== VCY Testis-specific basic protein Y 1, Homo sapiens [O14598] ==

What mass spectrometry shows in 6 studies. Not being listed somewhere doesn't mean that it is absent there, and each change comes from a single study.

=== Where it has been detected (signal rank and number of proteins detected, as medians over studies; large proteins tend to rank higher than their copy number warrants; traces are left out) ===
SK-MEL-2 cells | rank 1500 of 6600 (1 study)
melanoma cells | rank 2500 of 7400 (1 study)
imBMEP-A cells | rank 1700 of 3500 (1 study)
testis | rank 3700 of 5700 (1 study)
iPSC-derived retinal pigment epithelium | rank 5200 of 7600 (1 study)

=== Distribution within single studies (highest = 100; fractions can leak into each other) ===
SK-MEL-2 cells 100

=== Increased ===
day 7 vs day 0 of differentiation, in human imBMEP-A immortalized bone marrow erythroid progenitor cells: 9.2× (n=8)
10 nM R1881 vs ethanol vehicle, in human LNCaP cells grown in charcoal-stripped serum medium: 1.6× (n=3)